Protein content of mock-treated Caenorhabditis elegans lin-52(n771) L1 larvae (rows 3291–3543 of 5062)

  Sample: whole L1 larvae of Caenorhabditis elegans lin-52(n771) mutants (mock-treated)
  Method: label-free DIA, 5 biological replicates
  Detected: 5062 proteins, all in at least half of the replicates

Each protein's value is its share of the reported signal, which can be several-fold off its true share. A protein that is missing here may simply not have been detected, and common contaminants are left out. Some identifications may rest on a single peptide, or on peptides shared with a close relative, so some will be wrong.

ptp-3 (Tyrosine-protein phosphatase Lar-like) [Q9BMN8]: 23 ppm; C45E5.4 (Chondroitin ProteoGlycan) [Q18642]: 23 ppm; C06A6.2 (MADF domain-containing protein) [H2KYH8]: 23 ppm; C47E12.2 (ADP/ATP translocase) [Q18683]: 23 ppm; pde-3 (Probable 3',5'-cyclic phosphodiesterase pde-3) [Q8I0P7]: 23 ppm; trpa-1 (Transient receptor potential cation channel subfamily A member 1 homolog) [Q18297]: 23 ppm; CELE_F52G3.1 (BAT2 N-terminal domain-containing protein) [Q9GZI0]: 23 ppm; math-41 (MATH (Meprin-associated Traf homology) domain containing) [O76640]: 23 ppm.
sand-1 (SAND endocytosis protein family) [Q9BI89]: 23 ppm; CELE_F55A11.6 (GST C-terminal domain-containing protein) [G3MU11]: 23 ppm; pkg-2 (Protein Kinase, cGMP-dependent) [H2KYN2]: 23 ppm; set-10 (SET (Trithorax/polycomb) domain containing) [Q9XV44]: 23 ppm; C26B9.3 (Uncharacterized protein) [Q18200]: 23 ppm; C34B2.5 (TPR_REGION domain-containing protein) [O44951]: 23 ppm; kin-4 (Protein KINase) [A0A061AKZ2]: 23 ppm; die-1 (Dorsal Intercalation and Elongation defect) [A0A131MCL4]: 23 ppm.
C50B8.1 (RRM domain-containing protein) [Q18724]: 23 ppm; irg-4 (Infection Response protein) [Q19223]: 23 ppm; mage-1 (Melanoma-Associated-antiGEn homolog) [O01549]: 23 ppm; CELE_F25H5.10 (Uncharacterized protein) [B3WFX2]: 23 ppm; pha-1 (Pha-1 protein) [G5EGL5]: 23 ppm; dhs-15 (DeHydrogenases, Short chain) [Q9N5G1]: 23 ppm; C25H3.8 (Uncharacterized protein) [Q18183]: 23 ppm; CELE_Y51H7C.7 (Nuclear nucleic acid-binding protein C1D) [Q9N3J4]: 23 ppm.
bus-18 (Lysophosphatidylinositol acyltransferase 10) [Q20800]: 23 ppm; pho-4 (Intestinal acid PHOsphatase) [Q22525]: 23 ppm; CELE_W03A5.6 (Protein kinase domain-containing protein) [A0A1T5HUK8]: 23 ppm; math-20 (MATH (Meprin-associated Traf homology) domain containing) [O76558]: 23 ppm; CELE_W06B4.2 (N-acetyl-D-glucosamine kinase) [Q23195]: 23 ppm; C30H6.9 (Altered inheritance of mitochondria protein 36, mitochondrial) [Q9XVR5]: 23 ppm; CELE_F22G12.4 (ANK_REP_REGION domain-containing protein) [O45398]: 23 ppm; C04G6.4 (Protein TIC) [Q17636]: 23 ppm.
taf-10 (Transcription initiation factor TFIID subunit 10) [Q95ZS0]: 23 ppm; CELE_M28.8 (Protein tweety homolog) [Q21574]: 23 ppm; scav-4 (SCAVenger receptor (CD36 family) related) [Q19344]: 23 ppm; pqn-37 (Prion-like-(Q/N-rich)-domain-bearing protein) [Q95ZT9]: 23 ppm; ugt-29 (UDP-GlucuronosylTransferase) [H2L0C9]: 23 ppm; msh-2 (MSH (MutS Homolog) family) [Q9TXR4]: 22 ppm; hcp-6 (Condensin-2 complex subunit hcp-6) [Q95Y84]: 22 ppm; CELE_T23B12.11 (TransThyretin-Related family domain) [Q4R139]: 22 ppm.
phf-30 (PHd Finger family) [O17006]: 22 ppm; CELE_Y37D8A.21 (RRM domain-containing protein) [Q9XWV4]: 22 ppm; CELE_Y51A2D.18 (Major facilitator superfamily (MFS) profile domain-containing protein) [Q9XXQ4]: 22 ppm; sel-13 (Suppressor/Enhancer of Lin-12) [Q22139]: 22 ppm; lact-4 (Beta-LACTamase domain containing) [Q21523]: 22 ppm; CELE_Y48G8AL.15 (nucleoside-diphosphate kinase) [Q7KX00]: 22 ppm; CELE_Y43F4B.10 (Nucleus) [Q8MPP5]: 22 ppm; CELE_T23F2.2 (Uncharacterized protein) [H2KZG3]: 22 ppm.
CELE_D1043.1 (Integrator complex subunit 7) [G5EDW9]: 22 ppm; vnut-1 (Vesicular NUcleotide Transporte) [O45678]: 22 ppm; CELE_T27D12.1 (Major facilitator superfamily (MFS) profile domain-containing protein) [D1MN75]: 22 ppm; math-34 (MATH (Meprin-associated Traf homology) domain containing) [H2L040]: 22 ppm; CELE_T24B8.4 (WH2 domain-containing protein) [Q22715]: 22 ppm; CELE_Y6B3B.9 (C2H2-type domain-containing protein) [Q9U1T1]: 22 ppm; sgcb-1 (SarcoGlyCan Beta homolog) [Q9TZ49]: 22 ppm; C53B4.4 (PDZ Domain containing) [Q18798]: 22 ppm.
ucp-4 (UnCoupling Protein (Mitochondrial substrate carrier)) [O01883]: 22 ppm; CELE_Y55F3AR.1 (Cytochrome OXidase assembly protein) [Q9N356]: 22 ppm; acs-7 (Acyl-CoA synthetase 7) [Q17577]: 22 ppm; CELE_ZK418.5 (BOS complex subunit TMEM147) [Q23483]: 22 ppm; fbxa-54 (F-box A protein) [Q9TZ21]: 22 ppm; valv-1 (Cysteine-rich protein 1) [Q17522]: 22 ppm; hpo-6 (CUB_2 domain-containing protein) [Q95Y17]: 22 ppm; rbm-5 (RNA Binding Motif protein homolog) [Q9BIC2]: 22 ppm.
CELE_T25G3.1 (DUF4604 domain-containing protein) [Q22790]: 22 ppm; CELE_F47G3.4 (TIL domain-containing protein) [G4S7A1]: 22 ppm; daf-4 (Cell surface receptor daf-4) [P50488]: 22 ppm; sym-2 (RNA-binding protein sym-2) [Q22708]: 22 ppm; CELE_T19A6.1 (PQ-loop repeat-containing protein 1) [G5EBW4]: 22 ppm; ate-1 (Arginyl-tRNA--protein transferase 1) [A0A1N7SYQ3]: 22 ppm; CELE_F45F2.10 (ANK_REP_REGION domain-containing protein) [Q22974]: 22 ppm; him-17 (High Incidence of Males (Increased X chromosome loss)) [Q22360]: 22 ppm.
clh-5 (Chloride channel protein) [G5EGT4]: 22 ppm; CELE_T01E8.8 (BPTI/Kunitz inhibitor domain-containing protein) [Q7YWV0]: 22 ppm; CELE_Y39E4B.10 (Uncharacterized protein) [Q9U2K2]: 22 ppm; dhhc-6 (Palmitoyltransferase) [G5EFD8]: 22 ppm; catp-5 (Cation-transporting ATPase catp-5) [Q21286]: 22 ppm; C54D10.3 (ShKT domain-containing protein) [Q18827]: 22 ppm; nhr-1 (Nuclear hormone receptor family member nhr-1) [Q21878]: 22 ppm; CELE_Y22D7AL.15 (LITAF domain-containing protein) [Q965P1]: 22 ppm.
kxd-1 (KXDl (KxDL) motif containing homolog) [O01488]: 22 ppm; ced-12 (Cell death abnormality protein 12) [Q8STE5]: 22 ppm; CELE_T09A5.15 (Small integral membrane protein 26) [Q7YTK7]: 22 ppm; gei-1 (GEX Interacting protein) [C7FZT8]: 22 ppm; CELE_F53H1.3 (UDENN domain-containing protein) [O45074]: 21 ppm; CELE_Y66D12A.8 (STING ER exit protein) [G2HK16]: 21 ppm; mrps-12 (Mitochondrial Ribosomal Protein, Small) [Q9XTY5]: 21 ppm; CELE_Y71H2AM.3 (E3 ubiquitin-protein ligase E3D) [Q2AAC0]: 21 ppm.
pmk-3 (Mitogen-activated protein kinase pmk-3) [O44514]: 21 ppm; CELE_R02D3.7 (C2H2-type domain-containing protein) [O44505]: 21 ppm; CELE_Y105E8B.9 (Beta-glucuronidase) [Q95Q32]: 21 ppm; nhr-45 (Nuclear Hormone Receptor family) [Q19496]: 21 ppm; dars-2 (Aspartyl(D) Amino-acyl tRNA Synthetase) [P90831]: 21 ppm; calu-2 (CALUmenin (Calcium-binding protein) homolog) [Q9TYS8]: 21 ppm; hpo-11 (Protein kinase domain-containing protein) [G5ED17]: 21 ppm; madf-11 (MADF domain transcription factor) [H2KYG5]: 21 ppm.
tag-304 (CTLH domain-containing protein) [Q9UAU3]: 21 ppm; pde-12 (PhosphoDiEsterase) [O18005]: 21 ppm; CELE_T04C9.1 (Rho GTPase-activating protein 26) [H2KZV6]: 21 ppm; C54G4.7 (AB hydrolase-1 domain-containing protein) [Q18852]: 21 ppm; C49H3.6 (Cortactin-binding protein-2 N-terminal domain-containing protein) [Q95QQ9]: 21 ppm; C25H3.3 (Acyl-coenzyme A thioesterase 13) [Q18187]: 21 ppm; CELE_Y95B8A.12 (Pleckstrin homology domain-containing family G member 7) [H2L0P4]: 21 ppm; asd-1 (RNA-binding protein ASD-1) [G5EEW7]: 21 ppm.
nars-2 (Asparaginyl(N) Amino-acyl tRNA Synthetase) [Q95PZ8]: 21 ppm; ipla-7 (Intracelllar PhosphoLipase A family) [G5EF58]: 21 ppm; CELE_F13H8.11 (Lipase_GDSL domain-containing protein) [Q95QL1]: 21 ppm; CELE_Y105C5B.5 (DUF4440 domain-containing protein) [Q9U315]: 21 ppm; CELE_T16G12.6 (Exportin-T) [Q22529]: 21 ppm; CELE_F55D12.1 (Uncharacterized protein) [Q20830]: 21 ppm; soap-1 (Sorting Of Apical Proteins) [O01485]: 21 ppm; CELE_T20F7.1 (C2H2-type domain-containing protein) [O02169]: 21 ppm.
clec-85 (C-type LECtin) [Q95XX2]: 21 ppm; skr-16 (SKp1 Related (Ubiquitin ligase complex component)) [Q18567]: 21 ppm; egl-10 (Regulator of G-protein signaling egl-10) [P49809]: 21 ppm; lad-2 (Immunoglobulin domain-containing protein Y54G2A.25) [G5ECX2]: 21 ppm; hpo-10 (SAC3/GANP/THP3 conserved domain-containing protein) [H2KZ29]: 21 ppm; twk-8 (TWiK family of potassium channels) [Q23297]: 21 ppm; aqp-9 (Aquaporin) [Q7JL16]: 21 ppm; CELE_W04B5.5 (non-specific serine/threonine protein kinase) [Q9UA62]: 21 ppm.
CELE_F36F2.1 (Actin-binding Rho-activating protein) [O62234]: 21 ppm; T07F12.1 (Steroid-phosphate phosphatase) [Q22323]: 21 ppm; C05D12.3 (EGF-like domain-containing protein) [Q2PJ78]: 21 ppm; stau-1 (STAUfen (DsRNA binding protein) homolog) [Q94239]: 21 ppm; CELE_T05H4.10 (Nucleolar pre-ribosomal-associated protein 1 C-terminal domain-containing protein) [O16515]: 21 ppm; C16D2.2 (Neuropeptide-Like Protein) [D6VPA4]: 21 ppm; mrp-3 (Uncharacterized protein) [Q19048]: 21 ppm; CELE_F34D10.4 (C2H2-type domain-containing protein) [Q19994]: 21 ppm.
C16E9.1 (VWFA domain-containing protein) [Q18048]: 21 ppm; clec-67 (C-type LECtin) [Q8ITX4]: 21 ppm; hpo-28 (Major sperm protein) [Q10956]: 21 ppm; CELE_K11H12.4 (CUB_2 domain-containing protein) [P91369]: 21 ppm; CELE_M153.4 (C2HC/C3H-type domain-containing protein) [Q565C3]: 21 ppm; CELE_Y108G3AL.2 (Pre-mRNA-splicing factor 38) [Q95Y35]: 21 ppm; hsp-16.2/hsp-16.1 (Heat shock protein hsp-16.2) [P06582]: 21 ppm; pir-2 (Probable tyrosine-protein phosphatase pir-2) [P34442]: 21 ppm.
ech-9 (Enoyl-CoA Hydratase) [A0A061AKU6]: 21 ppm; CELE_F53A2.3 (Phosphoprotein) [O45548]: 21 ppm; acl-3 (ACyLtransferase-like) [Q23598]: 21 ppm; C34C12.2 (Fibronectin type-III domain-containing protein) [Q09495]: 21 ppm; cyld-1 (CYLinDromatosis (Human disease gene) homolog) [Q7JMS4]: 20 ppm; C24B5.4 (DUF1907 domain-containing protein) [Q3Y402]: 20 ppm; eor-1 (EOR-1) [G5EDU4]: 20 ppm; rrf-1 (RNA-dependent RNA polymerase Family) [G3MU40]: 20 ppm.
C06H5.6 (Major facilitator superfamily (MFS) profile domain-containing protein) [G5EDA7]: 20 ppm; dgk-4 (Diacylglycerol kinase) [D5MCN8]: 20 ppm; cpin-1 (CyPIN (Guanine aminohydrolase) homolog) [Q20166]: 20 ppm; flp-33 (FMRF-Like Peptide) [Q86G91]: 20 ppm; avr-15 (Ig-like domain-containing protein) [G5ECH3]: 20 ppm; tol-1 (TOLl (Drosophila) family) [Q9N5Z3]: 20 ppm; ubh-2 (Ubiquitin carboxyl-terminal hydrolase) [Q8MNY0]: 20 ppm; CELE_Y54G11A.1 (PKD_channel domain-containing protein) [Q9XVZ7]: 20 ppm.
mans-3 (alpha-1,2-Mannosidase) [Q22120]: 20 ppm; CELE_F59A6.10 (TIL domain-containing protein) [Q4TT99]: 20 ppm; CELE_F16F9.4 (Alpha/beta hydrolase fold-3 domain-containing protein) [Q94187]: 20 ppm; CELE_Y45F10D.2 (SEA domain-containing protein) [O45945]: 20 ppm; B0432.7 (CIP2A N-terminal domain-containing protein) [A0A0K3AQW3]: 20 ppm; chaf-2 (CHromatin Assembly Factor) [Q95XL8]: 20 ppm; C46H11.2 (Flavin-containing monooxygenase) [Q9GYJ1]: 20 ppm; CELE_F59B1.8 (CHK kinase-like domain-containing protein) [O61882]: 20 ppm.
cpd-1 (CarboxyPeptidase D family) [P91359]: 20 ppm; CELE_Y52B11A.3 (Cytochrome-b5 reductase) [Q9XWF1]: 20 ppm; C15C6.4 (Ribonuclease P protein subunit p29) [Q9XVT1]: 20 ppm; klf-1 (Kruppel-like factor 1) [Q9TZ64]: 20 ppm; CELE_F40F9.10 (tRNA(Phe) (4-demethylwyosine(37)-C(7)) aminocarboxypropyltransferase) [Q20240]: 20 ppm; lin-7 (Protein lin-7 homolog) [A5PEX5]: 20 ppm; spe-48 (UBA domain-containing protein) [Q8WTK0]: 20 ppm; grl-1 (GRound-Like (Grd related)) [O76386]: 20 ppm.
CELE_T09F3.5 (RNase H type-1 domain-containing protein) [Q7YTF8]: 20 ppm; CELE_Y38F2AR.3 (Complex I assembly factor TIMMDC1, mitochondrial) [I2HAE1]: 20 ppm; cyl-1 (Cyclin L homolog cyl-1) [G5EBX3]: 20 ppm; zhit-1 (Zinc finger, HIT-type) [A9D699]: 20 ppm; haf-7 (HAlF transporter (PGP related)) [Q9U275]: 20 ppm; CELE_D1014.4 (t-SNARE coiled-coil homology domain-containing protein) [Q18922]: 20 ppm; CELE_D2021.4 (Acyl-CoA thioesterase-like C-terminal domain-containing protein) [Q1W0S0]: 20 ppm; CELE_H21P03.2 (Non-structural maintenance of chromosomes element 4) [Q9XTV3]: 20 ppm.
ttr-39 (TransThyretin-Related family domain) [Q17629]: 20 ppm; pgp-10 (P-GlycoProtein related) [Q18824]: 20 ppm; CELE_K04A8.1 (Methyltransf_11 domain-containing protein) [Q94259]: 20 ppm; CELE_T28B4.1 (F-box domain-containing protein) [Q6A590]: 20 ppm; CELE_Y61A9LA.3 (C2H2-type domain-containing protein) [H2L071]: 20 ppm; CELE_ZC376.6 (INTegrator complex Subunit homolog) [E5QCH1]: 20 ppm; CELE_T01C3.2 (Transcription and mRNA export factor ENY2) [Q22056]: 20 ppm; C15C6.3 (YTH domain-containing protein) [Q9XVT2]: 20 ppm.
piit-1 (Protease Inhibitor I2 (Two)) [Q20008]: 20 ppm; pars-2 (Prolyl Amino-acyl tRNA Synthetase) [O45869]: 20 ppm; CELE_F14F9.4 (IBR domain-containing protein) [Q9GUC8]: 20 ppm; K07E8.7 (Uncharacterized protein K07E8.7) [O16686]: 20 ppm; sqst-1 (SeQueSTosome related) [Q22436]: 20 ppm; C01H6.4 (Flavin-containing monooxygenase) [Q17585]: 20 ppm; CELE_ZK616.3 (CHCH domain-containing protein) [V6CJI3]: 20 ppm; aph-2 (Nicastrin) [Q23316]: 20 ppm.
tre-2 (Trehalase) [Q7K866]: 20 ppm; B0001.3 (DUF4210 domain-containing protein) [A0A061ACH8]: 20 ppm; CELE_ZK524.4 (SNF-related serine/threonine-protein kinase) [G5EFV2]: 20 ppm; gro-1 (tRNA isopentenyl transferase) [G5EBS1]: 20 ppm; met-1 (Histone-lysine N-methyltransferase) [A4LBC2]: 19 ppm; CELE_D2023.3 (C2 domain-containing protein) [E0AHC8]: 19 ppm; ztf-27 (Zinc finger putative Transcription Factor family) [G5EDA0]: 19 ppm; CELE_F57B7.2 (SCP domain-containing protein) [B6EU60]: 19 ppm.
CELE_T11G6.5 (SET domain-containing protein) [G5EDY1]: 19 ppm; rbx-2 (Yeast RBX (Ring finger protein) homolog) [P91404]: 19 ppm; CELE_F35A5.2 (Secreted protein) [Q20006]: 19 ppm; trpp-1 (TRansport Protein Particle) [B1GRL5]: 19 ppm; CELE_D2096.9 (Neuropeptide-Like Protein) [Q19009]: 19 ppm; tag-353 (Ubiquitin-like domain-containing protein) [Q93559]: 19 ppm; cebp-1 (CCAAT/enhancer-binding protein homolog 1) [Q18909]: 19 ppm; CELE_F45E1.2 (Uncharacterized protein) [Q09985]: 19 ppm.
CELE_R07G3.8 (CYRIA/CYRIB Rac1 binding domain-containing protein) [Q09387]: 19 ppm; CELE_Y48E1B.8 (Nucleotide-diphospho-sugar transferase domain-containing protein) [O18253]: 19 ppm; C39B5.6 (Glutamyl-tRNA(Gln) amidotransferase subunit B, mitochondrial) [Q9N5X5]: 19 ppm; usp-3 (Ubiquitinyl hydrolase 1) [Q9GRV2]: 19 ppm; brf-1 (BRF (Transcription factor) homolog) [A0A131MBG0]: 19 ppm; hda-5 (Histone deacetylase) [Q8I4I9]: 19 ppm; chil-24 (CHItinase-Like) [Q9TZF2]: 19 ppm; CELE_Y105E8A.20 (Methionine--tRNA ligase, mitochondrial) [B3KYC0]: 19 ppm.
CELE_F38H4.3 (BMERB domain-containing protein) [Q20178]: 19 ppm; CELE_Y44A6D.3 (Brinker DNA-binding domain-containing protein) [F3Y5Q0]: 19 ppm; C04E12.4 (PAW domain-containing protein) [O76677]: 19 ppm; CELE_Y47D3A.29 (DNA polymerase) [C7IVS4]: 19 ppm; CELE_Y47G6A.5 (Tyrosine-protein kinase) [Q8IAA6]: 19 ppm; CELE_F43G6.17 (Histone deacetylase domain-containing protein) [I2HAG2]: 19 ppm; col-167 (COLlagen) [Q22379]: 19 ppm; cwf-19L2 (CWF19-like protein 2 homolog) [Q10946]: 19 ppm.
CELE_Y66A7A.2 (Ribonuclease P/MRP protein subunit POP5) [G5EF59]: 19 ppm; CELE_Y12A6A.1 (TPM domain-containing protein) [Q9XXJ4]: 19 ppm; acl-6 (Probable glycerol-3-phosphate acyltransferase, mitochondrial) [Q22949]: 19 ppm; pqn-63 (Prion-like-(Q/N-rich)-domain-bearing protein) [Q22265]: 19 ppm; C27H6.9 (Mitochondrial genome maintenance exonuclease 1) [A9QY30]: 19 ppm; mut-16 (MUTator) [Q9U3S5]: 19 ppm; CELE_Y75B8A.6 (CXXC-type domain-containing protein) [A0A163VU15]: 19 ppm; C45B11.6 (Epoxide hydrolase) [A4UVK7]: 19 ppm.
C24H10.1 (Clc-like protein) [Q18135]: 19 ppm; fre-1 (NADPH-dependent diflavin oxidoreductase 1) [G5EGH9]: 19 ppm; nhr-48 (Nuclear hormone receptor family member nhr-48) [Q94407]: 19 ppm; imp-1 (IntraMembrane Protease (IMPAS) family) [Q564X0]: 19 ppm; CELE_F39G3.3 (Histone H3-K79 methyltransferase) [O16274]: 19 ppm; kbp-2 (KNL (Kinetochore null) Binding Protein) [Q8MNT1]: 19 ppm; CELE_F11A5.9 (Major facilitator superfamily (MFS) profile domain-containing protein) [O17785]: 19 ppm; dnj-2 (DnaJ homolog dnj-2) [Q17433]: 19 ppm.
CELE_K05C4.7 (Armadillo repeat-containing protein 1) [Q9XUU5]: 19 ppm; gbh-2 (Gamma Butyrobetaine Hydroxylase) [Q21526]: 19 ppm; gpx-7 (Glutathione peroxidase) [A8WFK6]: 19 ppm; cup-5 (Polycystin cation channel PKD1/PKD2 domain-containing protein) [D7UU24]: 19 ppm; CELE_F49E8.7 (BACK domain-containing protein) [H2KZY3]: 19 ppm; lmd-1 (LysM Domain (Peptidoglycan binding) protein) [A5JYU6]: 19 ppm; epc-1 (Enhancer of PolyComb-like) [G5EC14]: 19 ppm; CELE_F46F11.10 (RNA (guanine-9-)-methyltransferase domain-containing protein 1) [Q9BI62]: 19 ppm.
CELE_F13D11.4 (NAD-dependent epimerase/dehydratase domain-containing protein) [Q19391]: 19 ppm; tbc-1 (TBC (Tre-2/Bub2/Cdc16) domain family) [Q93534]: 19 ppm; C14B9.8 (Probable phosphorylase b kinase regulatory subunit alpha) [P34335]: 19 ppm; CELE_R02D3.3 (BSD domain-containing protein) [O44499]: 19 ppm; dnj-8 (DNaJ domain (Prokaryotic heat shock protein)) [Q95QQ1]: 19 ppm.